**Mus musculus DNA-directed RNA polymerase I subunit RPA34 (Polr1g)**

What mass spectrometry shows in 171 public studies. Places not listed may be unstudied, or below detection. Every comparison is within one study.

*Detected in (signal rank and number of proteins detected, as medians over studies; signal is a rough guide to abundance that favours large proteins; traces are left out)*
  MIN6 cells — #420 of 8300 (1 study)
  Hepa 1-6 cells — #1200 of 7800 (1 study)
  pancreatic cancer organoids — #1400 of 5100 (1 study)
  Y1 cells — #1200 of 3400 (1 study)
  Th17 cells — #1800 of 6000 (1 study)
  pluripotent stem cells — #2000 of 7000 (1 study)
  E0771 cells — #1900 of 6000 (1 study)
  blood progenitor cells — #2200 of 8300 (1 study)
  CD8+ T cells — #2100 of 6700 (12 studies, middle half 1700 to 2600)
  naive CD8+ T cells — #1800 of 4700 (2 studies, 1700 to 2000)
  cytotoxic T cells — #2200 of 6600 (5 studies, 2100 to 3400)
  hepatoma cells — #2600 of 8600 (1 study)
  CGR8 cells — #2200 of 6000 (1 study)
  Pfa1 cells — #1800 of 4100 (1 study)
  naive CD4+ T cells — #1900 of 4500 (1 study)
  activated B cells — #2600 of 7800 (2 studies, 1800 to 3400)
  activated CD4+ T cells — #2000 of 4600 (2 studies, 1200 to 2800)
  BMA3.1A7 cells — #2200 of 5500 (1 study)
  embryo — #2300 of 5700 (1 study)
  head — #2300 of 5800 (1 study)
  Neuro-2a cells — #2500 of 6900 (3 studies, 2000 to 3000)
  embryonic stem cells — #2200 of 5000 (22 studies, middle half 1900 to 2800)
  immortalized bone marrow-derived macrophages — #2300 of 4900 (2 studies, 2100 to 2400)
  LLC cells — #2500 of 5500 (1 study)
  preCFU-E bone marrow progenitors — #2200 of 4400 (1 study)
  IMG microglial cells — #3100 of 7700 (2 studies, 3000 to 3100)
  NCU10K cells — #2100 of 3600 (1 study)
  KPK cells — #2100 of 3700 (1 study)
  T cells — #2900 of 6800 (2 studies, 2300 to 3500)
  Th2 cells — #3000 of 7200 (2 studies, 1800 to 4200)
  BV-2 cells — #2800 of 6200 (3 studies, 2100 to 3000)
  KP-1 cells — #2200 of 3600 (1 study)
  posterior presomitic mesoderm — #3100 of 7400 (1 study)
  pancreatic cancer cells — #3100 of 7100 (1 study)
  pancreatic epithelial cells — #2700 of 5400 (1 study)
  B16-F10 cells — #3100 of 7400 (1 study)
  colon epithelial cells — #2500 of 4700 (1 study)
  CD4+ T cells — #3100 of 7100 (5 studies, 1600 to 3800)
  thymus — #3300 of 8000 (1 study)
  microglia — #2900 of 6200 (3 studies, 1600 to 4000)
  anterior presomitic mesoderm — #3300 of 7500 (1 study)
  RAW264.7 cells — #2800 of 5300 (3 studies, 2400 to 3300)
  mini-oocytes — #3000 of 6000 (1 study)
  somites — #3400 of 7500 (1 study)
  mIMCD-3 cells — #2800 of 5100 (2 studies, 2600 to 2900)
  J774A.1 cells — #3000 of 5900 (1 study)
  induced regulatory T cells — #2400 of 3800 (1 study)
  embryonic fibroblasts — #3200 of 6500 (15 studies, middle half 2200 to 4000)
  lymph node T cells — #3400 of 7000 (1 study)
  blastocyst — #2900 of 5200 (2 studies, 2300 to 3400)
  mast cells — #3300 of 6600 (1 study)
  preMegE bone marrow progenitors — #2700 of 4200 (1 study)
  MEF cells — #2900 of 5100 (1 study)
  retinal progenitor cells — #2800 of 4700 (1 study)
  ovary — #3700 of 7900 (1 study)
  muscle stem cells — #3500 of 6900 (1 study)
  lung — #4100 of 9100 (2 studies, 3700 to 4400)
  gastruloids — #3100 of 5000 (1 study)
  MH22a cells — #3500 of 6300 (1 study)
  heart — #3100 of 4900 (1 study)
  immortalized macrophages — #3100 of 4900 (1 study)
  ML-1 cells — #3800 of 7000 (1 study)
  liver — #3700 of 6500 (3 studies, 2100 to 4200)
  fibroblasts — #3600 of 6400 (2 studies, 2800 to 4500)
  lung tumor — #3000 of 4400 (1 study)
  spermatogonia — #3500 of 5900 (2 studies, 2900 to 4100)
  hepatocytes — #3700 of 6600 (3 studies, 2100 to 5000)
  LM3 cells — #3500 of 5800 (1 study)
  hematopoietic progenitor cells — #3800 of 6600 (1 study)
  MutuDC cells — #3800 of 6400 (1 study)
  marginal zone B cells — #3300 of 4900 (1 study)
  splenic marginal zone B cells — #3300 of 4900 (1 study)
  spleen — #4200 of 7900 (4 studies, 3000 to 5300)
  Ba/F3 cells — #3500 of 5300 (2 studies, 3400 to 3600)
  spermatocytes — #4000 of 7000 (1 study)
  cancer-associated fibroblasts — #3600 of 5500 (1 study)
  primary myoblasts — #3500 of 5000 (2 studies, 2800 to 4200)
  γδT17 cells — #3800 of 6100 (1 study)
  NIH-3T3 cells — #4100 of 6800 (3 studies, 2800 to 4100)
  colon epithelium (Mus musculus with Citrobacter rodentium) — #4000 of 6300 (1 study)
  kidney — #4400 of 7500 (2 studies, 3600 to 5200)
  peritoneal macrophages — #4200 of 6800 (1 study)
  lung adenocarcinoma cells — #3900 of 5500 (1 study)
  round spermatids — #4500 of 7000 (1 study)
  B cells — #4500 of 6800 (2 studies, 3900 to 5200)
  intestinal epithelial cells — #4700 of 7300 (1 study)
  C2C12 cells — #4800 of 7200 (1 study)
  spinal cord stem cell cultures — #5100 of 7700 (1 study)
  podocytes — #5200 of 7400 (1 study)
  testis — #6200 of 9600 (2 studies, 5500 to 7000)

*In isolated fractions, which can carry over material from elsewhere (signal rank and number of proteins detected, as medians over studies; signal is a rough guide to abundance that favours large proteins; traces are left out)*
  embryonic stem cells, nucleus — #900 of 4900 (2 studies, 790 to 1000)
  embryonic stem cells, chromatin — #770 of 3500 (5 studies, 510 to 1000)
  embryonic stem cells, nuclear extract — #860 of 3800 (1 study)
  pluripotent stem cells, chromatin — #1200 of 5600 (1 study)
  early differentiated embryonic stem cells, chromatin — #1000 of 4200 (1 study)
  C2C12 cells, nucleus — #1400 of 5800 (1 study)

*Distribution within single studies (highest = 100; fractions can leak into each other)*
  BV-2 cells 100, microglia 71, cultured microglia 9
  fractions of neural stem cells: nucleus 100, whole 37, cytosol 34

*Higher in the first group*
  LPS + IL-4 stimulation vs naive [primary B cells from mouse lymph nodes, activated in culture]: 4.8-fold (n=3)
  activated vs naive [primary B cells from mouse lymph nodes]: 3.7-fold (n=3)
  LPS and IL-4 (24 h) vs naive [CD19+ B cells sorted from lymph nodes of adult C57BL/6 mice]: 3.2-fold (n=3)
  anti-CD40 (40 h) vs naive [B cells purified from lymph nodes of adult C57BL/6 mice]: 1.9-fold (n=3)
  anti-CD40 + IL-4 (40 h) vs naive [B cells purified from lymph nodes of adult C57BL/6 mice]: 2.7-fold (n=3)
  anti-IgM (40 h) vs naive [B cells purified from lymph nodes of adult C57BL/6 mice]: 2.3-fold (n=3)
  anti-IgM + anti-CD40 (40 h) vs naive [B cells purified from lymph nodes of adult C57BL/6 mice]: 3.1-fold (n=3); this study has 2 more such comparisons
  chronic inflammation vs control, in CD11b-low precursors [Ly6C-high CD11b-low monocytes (homeostatic osteoclast precursors) sorted from bone marrow of mice]: 1.6-fold (n=4)
  CD3/CD28 activation for 48 h vs non-stimulated, empty vector [primary CD4+ T cells from mice transduced with an empty vector]: 1.7-fold (n=4)
  wild-type C. rodentium-attached cells (6 dpi) vs uninfected [EpCAM+ colonic epithelial cells sorted from distal colon of C57BL/6 mice]: 2.3-fold (n=3)
  CRM12 C. rodentium-attached cells (6 dpi) vs uninfected [EpCAM+ colonic epithelial cells sorted from distal colon of C57BL/6 mice]: 2.8-fold (n=3)
  CYLD-deficient vs wild-type, day 3 of reprogramming [mouse embryonic fibroblasts and early iPSC colonies during reprogramming with Yamanaka factors]: 1.6-fold (n=3)
  CYLD-deficient vs wild-type, day 4 of reprogramming [mouse embryonic fibroblasts and early iPSC colonies during reprogramming with Yamanaka factors]: 2.2-fold (n=3)
  Clpp knockout vs control, both with non-targeting siRNA [immortalized mouse embryonic fibroblasts]: quantified only in CLPP KO (n=3)
  wild-type Citrobacter rodentium infection vs uninfected [intestinal epithelial cells isolated from the colon of mice]: 2.5-fold (n=2)
  anti-THSD7A IgG vs control IgG, in wild-type mice [isolated glomeruli of mice]: 1.7-fold (n=7)
  low arginine vs normal arginine medium, both with DMSO [mouse MBEC4 brain microvascular endothelial cells]: 1.5-fold (n=3)
  low arginine vs normal arginine medium, both with GCN2iB [mouse MBEC4 brain microvascular endothelial cells]: 1.5-fold (n=3)

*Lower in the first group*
  Myc knockout vs control [splenic follicular B cells from mice, sorted and activated in culture with anti-IgM and IL-4 for 24 h]: 2-fold (n=3)
  rapamycin vs no rapamycin, both with anti-IgM + anti-CD40 + IL-4 [primary B cells from mouse lymph nodes, activated in culture]: 1.6-fold (n=3)
  Compound 27 Elovl1 inhibitor (5 days) vs vehicle [cytoplasmic fraction of bone marrow cells from INR leukemic mice co-cultured with bone marrow endothelial cells]: 1.6-fold (n=3)
  Lonp1 siRNA knockdown vs non-targeting siRNA, both in Clpp knockout cells [immortalized mouse embryonic fibroblasts]: quantified only in CLPP KO (n=3)
  differentiated enterocyte-like state (Wnt inhibition with IWP-2) vs crypt-like state (Wnt stimulation with CHIR99021) [mini-gut organoids grown from mouse Lgr5+ intestinal stem cells in Matrigel]: 1.8-fold (n=3)
  differentiated (Wnt inhibition, IWP-2) vs crypt-like (Wnt stimulation, CHIR99021) [mini-gut organoids grown in Matrigel from mouse Lgr5+ intestinal stem cells]: 1.9-fold (n=3)
  Neisseria OMVs (50 µg/mL, 24 h) vs PBS [mouse macrophages in culture]: 1.9-fold (n=3)
  postnatal day 5 vs day 2 [oocytes isolated from mouse ovaries]: 1.9-fold (n=6)
  24 h 2D culture of primary hepatocytes vs whole liver [primary hepatocytes isolated from liver of adult male C57BL/6NTac mice and 2D-cultured vs liver of adult male C57BL/6NTac mice]: 2.6-fold (n=8)
  Psmb7 knockout vs ROSA control knockout, both stimulated with LPS [RAW264.7-Dox-Cas9 mouse macrophage cells with Cas9 induced by doxycycline]: 1.7-fold (n=3)
  zygotene vs leptotene spermatocytes [sorted male germ cells from mouse testis]: 1.6-fold (n=3)

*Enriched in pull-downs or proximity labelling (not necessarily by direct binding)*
  flow-sorted mitotic chromosomes vs mitotic lysate pellet [mitotic lysate pellet of metaphase-arrested mouse E14Tg2a embryonic stem cells]: 4.2-fold (n=3)
  Biotin-pd7SK pull-down vs scrambled Biotin-scr control [streptavidin pull-downs with biotinylated RNA oligonucleotides from lysate of mouse NSC-34 cells]: 53-fold (n=3)

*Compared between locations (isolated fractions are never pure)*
  nuclear extract vs cytosolic fraction [fractions of E14 mouse embryonic stem cells]: 3.8-fold higher (n=2)
  nucleus vs whole cell input [mouse neural stem cells]: 2.7-fold higher (n=4)
  nucleus vs cytosol [mouse neural stem cells]: 2.6-fold higher (n=4)
  pDC vs cDC2 [Mus musculus]: 2.1-fold lower (n=4)

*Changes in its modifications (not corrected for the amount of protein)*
  S170 phosphorylation (Q76KJ5): chronic insulin vs untreated, both insulin-stimulated [mouse 3T3-L1 adipocytes differentiated in culture]: 2.6-fold lower (n=4)
  S170 phosphorylation (Q76KJ5): TNF vs untreated, both insulin-stimulated [mouse 3T3-L1 adipocytes differentiated in culture]: 2.7-fold higher (n=4)
  S170 phosphorylation (Q76KJ5): TNF vs untreated, both unstimulated [mouse 3T3-L1 adipocytes differentiated in culture]: 4.9-fold higher (n=4)
  S187 phosphorylation (Q76KJ5): EPO vs untreated, wild-type JAK2 [mouse Ba/F3 pro-B cells expressing JAK2]: 2.1-fold lower (n=4)
  T189 phosphorylation (Q76KJ5): dexamethasone vs untreated, both insulin-stimulated [mouse 3T3-L1 adipocytes differentiated in culture]: 1.9-fold higher (n=4)